**Fulvestrant-tolerant versus untreated human MCF7 breast cancer cells**

Fulvestrant is a selective estrogen receptor degrader used against ER-positive breast cancer. MCF7 cells exposed to it for 15 days leave a population of early drug-tolerant cells, which survive without being genetically resistant. These were compared with untreated parental MCF7 cells.

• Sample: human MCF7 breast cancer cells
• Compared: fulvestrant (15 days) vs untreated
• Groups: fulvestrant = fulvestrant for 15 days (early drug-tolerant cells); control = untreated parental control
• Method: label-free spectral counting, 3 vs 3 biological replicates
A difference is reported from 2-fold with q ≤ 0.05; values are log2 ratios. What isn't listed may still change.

Of 4862 proteins tested, 12 were higher and 10 lower in “fulvestrant” than in “control”.

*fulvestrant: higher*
gene name	accession	description	log2 ratio	consistent replicates
AGRN	O00468	Agrin	+4.5	3/3
ALCAM	Q13740	CD166 antigen	+4.0	3/3
SCCPDH	Q8NBX0	Saccharopine dehydrogenase-like oxidoreductase	+3.4	3/3
MVP	Q14764	Major vault protein	+3.2	3/3
CAPN1	P07384	Calpain-1 catalytic subunit	+3.0	3/3
ACAA2	P42765	3-ketoacyl-CoA thiolase, mitochondrial	+2.3	3/3

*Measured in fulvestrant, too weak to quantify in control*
gene	protein id	description	replicates detected
BCAS1	O75363	Breast carcinoma-amplified sequence 1	3/3
ITGB6	P18564	Integrin beta-6	3/3
PACS1	Q6VY07	Phosphofurin acidic cluster sorting protein 1	3/3
GRN	P28799	Progranulin	3/3
PTGFRN	Q9P2B2	Prostaglandin F2 receptor negative regulator	3/3
ALDH1A3	P47895	Retinaldehyde dehydrogenase 3	3/3

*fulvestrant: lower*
gene	accession	protein name	log2 ratio	consistent replicates
ITPRID2	P28290	Protein ITPRID2	-3.6	3/3
DNMT1	P26358	DNA (cytosine-5)-methyltransferase 1	-3.2	3/3
RPL10A	P62906	Large ribosomal subunit protein uL1	-2.2	3/3
RPL13	P26373	Large ribosomal subunit protein eL13	-1.8	3/3
RPS10	P46783	Small ribosomal subunit protein eS10	-1.5	3/3
NHERF1	O14745	Na(+)/H(+) exchange regulatory cofactor NHE-RF1	-1.3	3/3
CCT4	P50991	T-complex protein 1 subunit delta	-1.3	3/3

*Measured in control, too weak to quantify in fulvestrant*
gene name	accession	description	replicates detected
SMC2	O95347	Structural maintenance of chromosomes protein 2	3/3
SMC4	Q9NTJ3	Structural maintenance of chromosomes protein 4	3/3
GFRA1	P56159	GDNF family receptor alpha-1	3/3

GFRA1, an estrogen-responsive gene in MCF7 cells, was not detected after treatment, consistent with loss of estrogen receptor signalling. The condensin subunits SMC2 and SMC4 and the maintenance methyltransferase DNMT1 fall, which fits slowed proliferation. Lysosomal proteins, including progranulin, tend to be higher in the tolerant cells.